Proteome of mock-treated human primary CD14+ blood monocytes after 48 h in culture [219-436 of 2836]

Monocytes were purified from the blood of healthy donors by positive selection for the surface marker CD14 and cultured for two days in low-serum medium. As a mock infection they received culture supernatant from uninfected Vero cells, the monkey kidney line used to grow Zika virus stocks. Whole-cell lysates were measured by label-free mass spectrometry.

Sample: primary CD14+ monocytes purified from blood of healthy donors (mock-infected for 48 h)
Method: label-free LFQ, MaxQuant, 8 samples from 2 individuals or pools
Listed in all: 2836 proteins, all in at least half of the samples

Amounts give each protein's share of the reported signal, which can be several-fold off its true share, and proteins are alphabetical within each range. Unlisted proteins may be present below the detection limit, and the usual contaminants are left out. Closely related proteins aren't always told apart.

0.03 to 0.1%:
ACAD9, Complex I assembly factor ACAD9, mitochondrial
ACADM, Medium-chain specific acyl-CoA dehydrogenase, mitochondrial
ACTN1, Alpha-actinin-1
ADPGK, ADP-dependent glucokinase
AHCY, Adenosylhomocysteinase
AHNAK, Neuroblast differentiation-associated protein AHNAK
AK2, Adenylate kinase 2, mitochondrial
AKR1A1, Aldo-keto reductase family 1 member A1
AKR1B1, Aldo-keto reductase family 1 member B1
ALDH9A1, 4-trimethylaminobutyraldehyde dehydrogenase
ANPEP, Aminopeptidase N
ANXA11, Annexin A11
ANXA4, Annexin A4
APEX1, DNA repair nuclease/redox regulator APEX1
APMAP, Adipocyte plasma membrane-associated protein
APRT, Adenine phosphoribosyltransferase
ARF1/ARF3, ADP-ribosylation factor 1
ARHGDIA, Rho GDP-dissociation inhibitor 1
ARPC3, Actin-related protein 2/3 complex subunit 3
ASAH1, Acid ceramidase
ATIC, Bifunctional purine biosynthesis protein ATIC
ATL3, Atlastin-3
ATP1A1, Sodium/potassium-transporting ATPase subunit alpha-1
ATP6V0D1, V-type proton ATPase subunit d 1
CAPN1, Calpain-1 catalytic subunit
CAPN2, Calpain-2 catalytic subunit
CAPZA1, F-actin-capping protein subunit alpha-1
CASP1, Caspase-1
CCT4, T-complex protein 1 subunit delta
CCT5, T-complex protein 1 subunit epsilon
CNDP2, Cytosolic non-specific dipeptidase
COLGALT1, Procollagen galactosyltransferase 1
COPA, Coatomer subunit alpha
COPB1, Coatomer subunit beta
COPB2, Coatomer subunit beta'
COPG1, Coatomer subunit gamma-1
CORO1C, Coronin-1C
CORO7, Coronin-7
COX4I1, Cytochrome c oxidase subunit 4 isoform 1, mitochondrial
CPT1A, Carnitine O-palmitoyltransferase 1, liver isoform
CSK, Tyrosine-protein kinase CSK
CSTB, Cystatin-B
CTSZ, Cathepsin Z
CYB5R3, NADH-cytochrome b5 reductase 3
CYC1, Cytochrome c1, heme protein, mitochondrial
CYRIB, CYFIP-related Rac1 interactor B
DARS1, Aspartate--tRNA ligase, cytoplasmic
DBNL, Drebrin-like protein
DDX17, Probable ATP-dependent RNA helicase DDX17
DDX3X/DDX3Y, ATP-dependent RNA helicase DDX3X
DECR1, 2,4-dienoyl-CoA reductase [(3E)-enoyl-CoA-producing], mitochondrial
DHX15, ATP-dependent RNA helicase DHX15
DHX9, ATP-dependent RNA helicase A
DLD, Dihydrolipoyl dehydrogenase, mitochondrial
DLST, Dihydrolipoyllysine-residue succinyltransferase component of 2-oxoglutarate dehydrogenase complex, mitochondrial
DOCK2, Dedicator of cytokinesis protein 2
EFHD2, EF-hand domain-containing protein D2
EIF2S3/EIF2S3B, Eukaryotic translation initiation factor 2 subunit 3
EIF4A3, Eukaryotic initiation factor 4A-III
EIF5A/EIF5AL1/EIF5A2, Eukaryotic translation initiation factor 5A-1
ERP44, Endoplasmic reticulum resident protein 44
ESYT1, Extended synaptotagmin-1
ETFB, Electron transfer flavoprotein subunit beta
EZR, Ezrin
F13A1, Coagulation factor XIII A chain
FH, Fumarate hydratase, mitochondrial
GAA, Lysosomal alpha-glucosidase
GIMAP1, GTPase IMAP family member 1
GLUL, Glutamine synthetase
GNS, N-acetylglucosamine-6-sulfatase
GOT2, Aspartate aminotransferase, mitochondrial
GPD2, Glycerol-3-phosphate dehydrogenase, mitochondrial
GRB2, Growth factor receptor-bound protein 2
GSN, Gelsolin
GSTK1, Glutathione S-transferase kappa 1
H1-10, Histone H1.10
H2AZ2/H2AZ1, Histone H2A.V
H3C1/H3-4/H3-5, Histone H3.1
H3C15, Histone H3.2
HCK, Tyrosine-protein kinase HCK
HCLS1, Hematopoietic lineage cell-specific protein
HK1, Hexokinase-1
HK3, Hexokinase-3
HNRNPA0, Heterogeneous nuclear ribonucleoprotein A0
HNRNPD, Heterogeneous nuclear ribonucleoprotein D0
HNRNPF, Heterogeneous nuclear ribonucleoprotein F
HNRNPR, Heterogeneous nuclear ribonucleoprotein R
HP1BP3, Heterochromatin protein 1-binding protein 3
HSD17B10, 3-hydroxyacyl-CoA dehydrogenase type-2
HSD17B11, Estradiol 17-beta-dehydrogenase 11
IDH1, Isocitrate dehydrogenase [NADP] cytoplasmic
IFI16, Gamma-interferon-inducible protein 16
IFI30, Gamma-interferon-inducible lysosomal thiol reductase
IL4I1, L-amino-acid oxidase
ILF2, Interleukin enhancer-binding factor 2
ILF3, Interleukin enhancer-binding factor 3
IMMT, MICOS complex subunit MIC60
IMPDH2, Inosine-5'-monophosphate dehydrogenase 2
IQGAP2, Ras GTPase-activating-like protein IQGAP2
ITGAM, Integrin alpha-M
ITGAX, Integrin alpha-X
KCNAB2, Voltage-gated potassium channel subunit beta-2
KCTD12, BTB/POZ domain-containing protein KCTD12
KYNU, Kynureninase
LACTB, Serine beta-lactamase-like protein LACTB, mitochondrial
LAP3, Cytosol aminopeptidase
LASP1, LIM and SH3 domain protein 1
LBR, Delta(14)-sterol reductase LBR
LGALS3, Galectin-3
LMAN2, Vesicular integral-membrane protein VIP36
LYN, Tyrosine-protein kinase Lyn
MAN2B1, Lysosomal alpha-mannosidase
MAPK1, Mitogen-activated protein kinase 1
MAPK14, Mitogen-activated protein kinase 14
MDH1, Malate dehydrogenase, cytoplasmic
ME2, NAD-dependent malic enzyme, mitochondrial
MGST3, Glutathione S-transferase 3, mitochondrial
MTCH2, Mitochondrial carrier homolog 2
MTHFD1, C-1-tetrahydrofolate synthase, cytoplasmic
MVP, Major vault protein
MYL6, Myosin light polypeptide 6
NCF1/NCF1B/NCF1C, Neutrophil cytosol factor 1
NCF4, Neutrophil cytosol factor 4
NCL, Nucleolin
NDUFS1, NADH-ubiquinone oxidoreductase 75 kDa subunit, mitochondrial
NIPSNAP3A, Protein NipSnap homolog 3A
NNT, NAD(P) transhydrogenase, mitochondrial
NPM1, Nucleophosmin
NSF, Vesicle-fusing ATPase
OGDH, 2-oxoglutarate dehydrogenase complex component E1
PA2G4, Proliferation-associated protein 2G4
PABPC1, Polyadenylate-binding protein 1
PARK7, Parkinson disease protein 7
PCBP2, Poly(rC)-binding protein 2
PEBP1, Phosphatidylethanolamine-binding protein 1
PFKL, ATP-dependent 6-phosphofructokinase, liver type
PGM2, Phosphopentomutase
PLEK, Pleckstrin
PLIN3, Perilipin-3
PNP, Purine nucleoside phosphorylase
PPP2R1A, Serine/threonine-protein phosphatase 2A 65 kDa regulatory subunit A alpha isoform
PRKAR1A, cAMP-dependent protein kinase type I-alpha regulatory subunit
PRKCD, Protein kinase C delta type
PRKCSH, Glucosidase 2 subunit beta
PRPF19, Pre-mRNA-processing factor 19
PRPF8, Pre-mRNA-processing-splicing factor 8
PRTN3, Myeloblastin
PSMA1, Proteasome subunit alpha type-1
PSMA6, Proteasome subunit alpha type-6
PSMD11, 26S proteasome non-ATPase regulatory subunit 11
PSMD13, 26S proteasome non-ATPase regulatory subunit 13
PSMD2, 26S proteasome non-ATPase regulatory subunit 2
PSMD3, 26S proteasome non-ATPase regulatory subunit 3
PSMD6, 26S proteasome non-ATPase regulatory subunit 6
PSMD7, 26S proteasome non-ATPase regulatory subunit 7
PSME1, Proteasome activator complex subunit 1
PSME2, Proteasome activator complex subunit 2
PTPRC, Receptor-type tyrosine-protein phosphatase C
RAB10, Ras-related protein Rab-10
RAB11B/RAB11A, Ras-related protein Rab-11B
RAB14, Ras-related protein Rab-14
RAB2A/RAB2B, Ras-related protein Rab-2A
RALY, RNA-binding protein Raly
RCC2, Protein RCC2
RHOG, Rho-related GTP-binding protein RhoG
RNPEP, Aminopeptidase B
RPL10, Large ribosomal subunit protein uL16
RPL10A, Large ribosomal subunit protein uL1
RPL12, Large ribosomal subunit protein uL11
RPL14, Large ribosomal subunit protein eL14
RPL15, Large ribosomal subunit protein eL15
RPL18, Large ribosomal subunit protein eL18
RPL5, Large ribosomal subunit protein uL18
RPL8, Large ribosomal subunit protein uL2
RPL9, Large ribosomal subunit protein uL6
RPS11, Small ribosomal subunit protein uS17
RPS13, Small ribosomal subunit protein uS15
RPS14, Small ribosomal subunit protein uS11
RPS15A, Small ribosomal subunit protein uS8
RPS18, Small ribosomal subunit protein uS13
RPS20, Small ribosomal subunit protein uS10
RPS7, Small ribosomal subunit protein eS7
RPS8, Small ribosomal subunit protein eS8
RTN4, Reticulon-4
RUVBL1, RuvB-like 1
RUVBL2, RuvB-like 2
S100A4, Protein S100-A4
SACM1L, Phosphatidylinositol-3-phosphatase SAC1
SDCBP, Syntenin-1
SEC61A1/SEC61A2, Protein transport protein Sec61 subunit alpha isoform 1
SERPINB10, Serpin B10
SERPINB9, Serpin B9
SFPQ, Splicing factor, proline- and glutamine-rich
SH3BGRL3, SH3 domain-binding glutamic acid-rich-like protein 3
SHMT2, Serine hydroxymethyltransferase, mitochondrial
SLC25A11, Mitochondrial 2-oxoglutarate/malate carrier protein
SLC25A24, Mitochondrial adenyl nucleotide antiporter SLC25A24
SND1, Staphylococcal nuclease domain-containing protein 1
SRSF1, Serine/arginine-rich splicing factor 1
SSBP1, Single-stranded DNA-binding protein, mitochondrial
STAT1, Signal transducer and activator of transcription 1-alpha/beta
STING1, Stimulator of interferon genes protein
STT3A, Dolichyl-diphosphooligosaccharide--protein glycosyltransferase subunit STT3A
SYNCRIP, Heterogeneous nuclear ribonucleoprotein Q
TAGLN2, Transgelin-2
TBXAS1, Thromboxane-A synthase
TCIRG1, V-type proton ATPase 116 kDa subunit a 3
THBS1, Thrombospondin-1
TMED10, Transmembrane emp24 domain-containing protein 10
TMED9, Transmembrane emp24 domain-containing protein 9
TOR1AIP1, Torsin-1A-interacting protein 1
TPP1, Tripeptidyl-peptidase 1
TRAPPC9, Trafficking protein particle complex subunit 9
TWF2, Twinfilin-2
TXNRD1, Thioredoxin reductase 1, cytoplasmic
UGGT1, UDP-glucose:glycoprotein glucosyltransferase 1
UQCRFS1/UQCRFS1P1, Cytochrome b-c1 complex subunit Rieske, mitochondrial
VASP, Vasodilator-stimulated phosphoprotein